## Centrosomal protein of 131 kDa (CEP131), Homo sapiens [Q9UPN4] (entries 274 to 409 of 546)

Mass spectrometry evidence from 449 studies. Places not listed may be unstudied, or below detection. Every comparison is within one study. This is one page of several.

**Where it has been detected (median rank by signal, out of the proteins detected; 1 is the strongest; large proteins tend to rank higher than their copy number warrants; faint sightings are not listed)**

• GAMG cells: no. 4400 of 6600 (1 study)
• SK-MEL-2 cells: no. 4400 of 6600 (1 study)
• HMy2.C1R cells: no. 4800 of 7700 (1 study)
• KM12SM cells: no. 4500 of 6700 (1 study)
• iPSC-derived neurons: no. 4800 of 7500 (2 studies, 4700 to 5000)
• MelJuSo cells: no. 4600 of 6700 (1 study)
• SK-MEL-147 cells: no. 5000 of 8000 (1 study)
• OV81.2 cells: no. 4800 of 7200 (1 study)
• lung: no. 5600 of 9800 (2 studies, 4800 to 6400)
• medulloblastoma: no. 5200 of 8200 (1 study)
• aortic endothelial cells: no. 5400 of 8600 (1 study)
• medulloblastoma tumor: no. 5300 of 8300 (1 study)
• OV231 cells: no. 5000 of 7200 (1 study)
• A2780 cells: no. 5000 of 7300 (1 study)
• OPM-2 cells: no. 5400 of 8100 (1 study)
• Flp-In 293 cells: no. 5300 of 7700 (1 study)
• LP-1 cells: no. 5500 of 8100 (1 study)
• cultured cancer cells: no. 5600 of 8300 (1 study)
• brain endothelial cells: no. 5600 of 8500 (1 study)
• iPSC-derived neural cells: no. 5600 of 8300 (1 study)
• kidney endothelial cells: no. 5700 of 8500 (1 study)
• lung endothelial cells: no. 5700 of 8500 (1 study)
• PSN1 cells: no. 5900 of 8900 (1 study)
• PC-3 cells: no. 6200 of 9000 (1 study)

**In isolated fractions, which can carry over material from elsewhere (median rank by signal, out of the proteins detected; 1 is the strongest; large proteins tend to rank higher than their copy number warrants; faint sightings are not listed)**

• U2OS cells, SDS-insoluble fraction: no. 2 of 1000 (1 study)
• HEK293T cells, SDS-insoluble fraction: no. 16 of 280 (1 study)
• RPE1 cells, chromatin: no. 710 of 4600 (1 study)
• fibroblasts, organelles: no. 890 of 6700 (1 study)
• fibroblasts, organelles (Homo sapiens with Murine respirovirus): no. 990 of 6700 (1 study)
• rhabdomyosarcoma cells, membranes: no. 880 of 4500 (1 study)
• KE-37 cells, centrosomes: no. 750 of 3000 (1 study)
• K562 cells, lysosomal insoluble fraction: no. 930 of 3600 (1 study)
• HEK293T cells, extracellular vesicles: no. 1200 of 4200 (1 study)
• fibroblasts, cytosol (Homo sapiens with Murine respirovirus): no. 1700 of 5900 (1 study)
• HEK293T cells, microsomes: no. 1900 of 6400 (1 study)

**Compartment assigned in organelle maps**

• nucleus (UniProt gives cytoplasm and cytoskeleton): U2OS cells, THP-1 cells
• ribosome: CFBE41o- cells

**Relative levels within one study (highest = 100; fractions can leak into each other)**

• bone cancer cell lines 100, autonomic ganglia cancer cell lines 100, prostate cancer cell lines 75, endometrium cancer cell lines 73, down to stomach cancer cell lines 43
• HCC38 cells 100, MCF7 cells 88, CAL-51 cells 87, HCC1143 cells 79, down to SUM149PT cells 50
• HCC1937 cells 100, MDA-MB-453 cells 95, MDA-MB-468 cells 72, HCC1599 cells 62, down to HCC2157 cells 32
• Mono-Mac-6 cells 100, MM6 cells 96, Kasumi-1 cells 82, PLB-985 cells 49, down to SET-2 cells 5
• SK-MEL-1 cells 100, SK-MEL-3 cells 88, SH-4 cells 57, G-361 cells 24, down to A375 cells 10
• COR-L24 cells 100, SU.86.86 cells 34, TT cells 30, KYSE-270 cells 28
• SK-N-AS cells 100, Jurkat cells 86, HEK293T cells 53, CAL-33 cells 29
• HLE cells 100, HLF cells 51, Hep3B cells 47, SNU-387 cells 46, down to SNU-182 cells 20
• Jurkat cells 100, LPS141 cells 60, SK-MEL-2 cells 59, MCF7 cells 46, down to SK-MEL-147 cells 21
• SW1990 cells 100, HPAC cells 57, AsPC-1 cells 34, MIA PaCa-2 cells 25, down to Panc 10.05 cells 15
• CaOV3 cells 100, JHOC-5 cells 38, NIH:OVCAR-3 cells 29, IGROV1 cells 26, down to KURAMOCHI cells 13
• fractions of HEK293T cells: microsomes 100, whole 69, REEP5-positive ER membrane vesicles 56

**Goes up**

• SARS-CoV-2 infection vs mock — primary human brain astrocytes cultured from healthy cortical tissue — 2.2× (n=3)
• HIV-1 and SARS-CoV-2 co-infection vs mock — primary human brain astrocytes cultured from healthy cortical tissue — 1.6× (n=3)
• EBV infection (2 days) vs uninfected — primary B cells isolated from human peripheral blood and cultured — 1.4× (n=3)
• EBV infection (4 days) vs uninfected — primary B cells isolated from human peripheral blood and cultured — 2.5× (n=3)
• EBV infection (7 days) vs uninfected — primary B cells isolated from human peripheral blood and cultured — 2.4× (n=3)
• EBV infection (14 days) vs uninfected — primary B cells isolated from human peripheral blood and cultured — 2× (n=3)
• EBV infection (28 days) vs uninfected — primary B cells isolated from human peripheral blood and cultured — 2× (n=3)
• COX6B1 knockout vs wild type — human HEK293 cells — 1.7× (n=3)
• HBO1 overexpression vs empty vector — human HEK293T cells — quantified only in HBO1 overexpression (n=3)
• chronic heat stress 39 °C for 4 days vs 37 °C, Hsp90α knockout — human HEK293T cells — 1.6× (n=3)
• cysteine-free vs cysteine-containing medium, non-targeting siRNA — human HEK293T cells — 1.7× (n=3)
• C6L-deleted vs wild-type vaccinia virus infection (12 h) — human HFFF-TERT fibroblasts — 1.3× (n=3)
• MG132 (from 2 h after infection) vs no MG132, in vaccinia virus infection at 12 h — human HFFF-TERT fibroblasts — 1.4× (n=3)
• ATG12 knockout vs wild type — day-12 induced neurons derived from human H9 embryonic stem cells — 3.1× (n=3)
• ATG12 knockout vs wild type — human H9 embryonic stem cell-derived induced neurons at day 20 of differentiation — 5.5× (n=4)
• iPSC 201B7 vs parental dermal fibroblasts — human induced pluripotent stem cells 201B7 vs human dermal fibroblasts HDF1388 in culture — quantified only in iPSC (n=3)
• ATP6V1E1 knockdown vs non-targeting control — lysosomes isolated by Lyso-IP from human K562 CRISPRi cells (total lysosomal extract) — 2.4× (n=3)
• LNCaP prostate cancer cells vs benign RWPE-1 cells, both in MEM — human LNCaP prostate cancer cells vs human RWPE-1 benign prostate epithelial cells — 1.5× (n=3)
• CL1-5 cell line vs CL1-0 cell line — membrane proteins from human lung adenocarcinoma cell lines — 1.5× (n=3)
• large cell neuroendocrine carcinoma vs adenocarcinoma — early-stage non-small cell lung cancer tumours — 1.3× (n=10)
• doxycycline-induced expanded PABPN1 (Ala16) vs vehicle — cytosolic fraction of human MB135 myoblasts with inducible PABPN1 Ala16 — 1.5× (n=3)
• ATG9A knockout vs sgGAL4 control — human OVCAR-8 ovarian cancer cells — 2× (n=3)
• signet ring carcinoma cells vs non-cancerous epithelial cells — laser-microdissected cells from formalin-fixed prostate tissue of a patient with signet ring cell carcinoma — 2.8× (n=3)
• enlarged cells vs contact-inhibited cells, both in palbociclib for 6 days — human RPE1 cells arrested in G1 with palbociclib — 1.3× (n=3)
• VZV infection (22 h) vs uninfected — human SK-N-BE2 neuroblastoma cells — quantified only in VZV 22 h (n=4)

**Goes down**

• 6 Gy irradiation (48 h) vs untreated, in PBRM1 knockout cells — human 1BR3-hTERT immortalized fibroblasts — 1.5× (n=2)
• PeS-9 (4 µM, 48 h) vs DMSO vehicle — human 22Rv1 prostate cancer cells — 5.3× (n=3)
• CR-1-31-B (10 nM, 36 h) vs DMSO — human A375 melanoma cells — 1.6× (n=4)
• CR-1-31-B (10 nM, 36 h) vs DMSO — BRAF-inhibitor-resistant human A375R melanoma cells selected with PLX4032 — 1.7× (n=4)
• influenza A virus infection (18 h) vs mock — human A549 cells — 1.7× (n=3)
• tubercidin vs DMSO, SARS-CoV infected — human A549-ACE2 cells — quantified only in SARS-CoV DMSO (n=4)
• prototypic OROV BeAn infection vs mock — brain organoids derived from human induced pluripotent stem cells — 1.8× (n=3)
• 3D culture vs 2D culture — human C3A hepatocellular carcinoma cells — 2.2× (n=3)
• covalent PIN1 inhibitor CL41 vs DMSO — cultured human cells — 1.3× (n=2)
• covalent PIN1 inhibitor CL71 vs DMSO — cultured human cells — 1.3× (n=2)
• embryoid body differentiation vs undifferentiated stem cells — embryoid bodies differentiated from human HS980 embryonic stem cells vs human HS980 embryonic stem cells — 1.4× (n=3)
• BRG1 knockout after 8 months vs early time point — human HCT116 colorectal cancer cells — 1.4× (n=2)
• cycloheximide (100 µg/ml, 24 h) vs DMSO — human HEK293 cells — 1.3× (n=3)
• hypoxia (1% O2, 1 week) vs normoxia (21% O2) — human HEK293 wild-type cells — 1.7× (n=3)
• chronic heat stress 39 °C for 1 day vs 37 °C, Hsp90β knockout — human HEK293T cells — 2× (n=3)
• cysteine-free medium vs complete medium (24 h) — human HEK293T cells — 1.8× (n=4)
• vaccinia virus 18 h vs 18 h mock — human HFFF-TERT fibroblasts — 1.6× (n=3)
• MVA infection (18 h) vs mock-infected — human HFFF-TERT telomerase-immortalised foreskin fibroblasts — 1.7× (n=2)
• MVA infection with cytosine arabinoside (18 h) vs mock-infected — human HFFF-TERT telomerase-immortalised foreskin fibroblasts — 1.8× (n=2)
• narciclasine (24 h) vs DMSO — human HMC3 microglial cells — 3.2× (n=3)
• PHD2 and GSTP1 double knockout vs control — human HT29 colorectal cancer cells — 2.4× (n=3)
• 10 µM DUBTAC A1 (48 h) vs DMSO — human Huh7 cells — 1.6× (n=3)
• replicative senescent vs proliferative, both ATP-supplemented — NP-40-insoluble fraction of human IMR90 lung fibroblasts — 1.5× (n=4)
• Inflachromene (5 days) vs untreated — proliferative early-passage human IMR90 lung fibroblasts — 2.7× (n=3)
• serum starvation (0.01% FBS, 1 day) vs complete medium — proliferative early-passage human IMR90 lung fibroblasts — 2.9× (n=3)
• Ngn2-induced neurons (18 days) vs hiPSCs — human hiPSC-derived Ngn2-induced neurons vs human hiPSCs — 1.6× (n=2)
• day 1 vs day 0 of neuronal differentiation — H9 human embryonic stem cells differentiating into induced neurons by NGN2 induction — 1.4× (n=2)
• day 2 vs day 0 of neuronal differentiation — H9 human embryonic stem cells differentiating into induced neurons by NGN2 induction — 1.4× (n=2)
• day 4 vs day 0 of neuronal differentiation — H9 human embryonic stem cells differentiating into induced neurons by NGN2 induction — 1.8× (n=2)
• day 6 vs day 0 of neuronal differentiation — H9 human embryonic stem cells differentiating into induced neurons by NGN2 induction — 1.6× (n=2); this study has 3 more such comparisons
• day 7 of neuronal induction vs undifferentiated iPSCs — human iPSC-derived cells carrying doxycycline-inducible NGN2, cultured feeder-free — 8.4× (n=3)
• day 14 of neuronal induction vs undifferentiated iPSCs — human iPSC-derived cells carrying doxycycline-inducible NGN2, cultured feeder-free — 3.3× (n=3)
• iPSC-derived endothelial cells (day 21) vs undifferentiated iPSCs — human iPSC-derived endothelial cells vs human induced pluripotent stem cells — 3× (n=3)
• day 17 of differentiation vs day 0 — human induced pluripotent stem cells differentiated into keratinocytes in culture — 1.9× (n=5)
• day 3 of neuronal differentiation vs undifferentiated iPSCs — human KOLF2.1J iPSCs differentiated into neurons in culture — 2.3× (n=5)
• day 7 of neuronal differentiation vs undifferentiated iPSCs — human KOLF2.1J iPSCs differentiated into neurons in culture — 10× (n=5)
• day 10 of neuronal differentiation vs undifferentiated iPSCs — human KOLF2.1J iPSCs differentiated into neurons in culture — 7.4× (n=5)
• day 14 of neuronal differentiation vs undifferentiated iPSCs — human KOLF2.1J iPSCs differentiated into neurons in culture — 9.6× (n=5); this study has 2 more such comparisons
• day 5 vs day 0 of doxycycline-induced NGN3 differentiation — human NGN3-inducible iPSC-derived neurons (NGN3m line) differentiated in culture — quantified only in Day 0 (n=3)
• day 5 vs day 3 of doxycycline-induced NGN3 differentiation — human NGN3-inducible iPSC-derived neurons (NGN3m line) differentiated in culture — quantified only in Day 3 (n=3)
• day 13 of differentiation vs day 0 iPSCs — human Ff-I01 iPSCs differentiated into hepatocyte-like cells in 2D culture — 1.6× (n=3)
• CTL019 CAR-T cells (3 days) vs no CAR-T cells, non-targeting control — human JeKo-1 mantle cell lymphoma cells with CRISPR activation — 2.5× (n=3)
• chronic BRAF-inhibitor resistant vs parental, both DMSO-treated — human K029A melanoma cells — 5.1× (n=3)
• differentiation day 1 (24 h) vs proliferating myoblasts (day -1) — immortalized human KM155C25 skeletal muscle satellite cells — 1.5× (n=3)
• differentiation day 2 (48 h) vs proliferating myoblasts (day -1) — immortalized human KM155C25 skeletal muscle satellite cells — 1.6× (n=3)
• differentiation day 3 (72 h) vs proliferating myoblasts (day -1) — immortalized human KM155C25 skeletal muscle satellite cells — 1.7× (n=3)
• differentiation day 4 (96 h) vs proliferating myoblasts (day -1) — immortalized human KM155C25 skeletal muscle satellite cells — 1.8× (n=3)
• fibrotic honeycomb airways vs non-fibrotic control airways — airway cells laser-microdissected from human lung tissue sections — 1.5× (n=6)
• FT709 (10 µM, 24 h) vs DMSO — human MDA-MB-231 breast cancer cells — 1.9× (n=4)
• DNMT3L knockout vs wild type — chromatin-enriched fraction of human H9 naive pluripotent stem cells — 1.7× (n=3)
• ALKAL2 with lorlatinib vs ALKAL2 alone, 24 h — human NB1 neuroblastoma cells — 1.4× (n=2)
• wheldone (1 µM, 24 h) vs DMSO — human OV231 ovarian cancer cells — 1.5× (n=3)
• BCL2 inhibitor (72 h) vs DMSO — human high-grade serous ovarian cancer cells — 1.7× (n=3)
• day 3 vs day 0 of neuronal induction, 2D culture — human ReNcell neural stem cells differentiated into neurons — 1.6× (n=2)
• day 8 vs day 0 of neuronal induction, 2D culture — human ReNcell neural stem cells differentiated into neurons — 1.9× (n=2)
• day 18 vs day 0 of neuronal induction, 2D culture — human ReNcell neural stem cells differentiated into neurons — 1.9× (n=2)
• day 18 vs day 0 of neuronal induction, 3D culture — human ReNcell neural stem cells differentiated into neurons — 1.6× (n=2)
• differentiated vs undifferentiated, wild type — human SH-SY5Y neuroblastoma cells — 1.9× (n=3)
• differentiation for 10 days vs undifferentiated, wild type — human SH-SY5Y neuroblastoma cells — 3.1× (n=3)
• 10-fold excess cysteine vs complete medium (24 h) — human SKBR3 cells — 1.8× (n=3)
• hypoxia vs normoxia, both at pH 6.4 — human SW1222 colorectal cancer cells — 2.8× (n=3)